# Danio rerio Arpin (arpin)

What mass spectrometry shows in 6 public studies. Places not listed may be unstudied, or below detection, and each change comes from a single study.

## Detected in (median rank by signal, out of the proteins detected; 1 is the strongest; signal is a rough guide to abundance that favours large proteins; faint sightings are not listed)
- retina — #760 of 1300 (1 study)
- ventricle — #1600 of 5000 (1 study)
- atrium — #1900 of 5300 (1 study)
- liver — #2200 of 5200 (1 study)
- sperm — #2700 of 4700 (1 study)
- embryo — #2600 of 3800 (1 study)

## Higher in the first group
- zebrafish PAC2 embryonic cell line cultured cells | day 14 (stationary phase) vs day 8 (exponential phase) | 1.5-fold (n=4)
- zebrafish PAC2 embryonic cell line cultured cells | day 28 (late stationary phase) vs day 4 (early exponential phase) | 1.5-fold (n=3)
- zebrafish PAC2 embryonic cell line cultured cells | day 18 (early stationary phase) vs day 7 (mid-exponential phase) | 1.9-fold (n=3)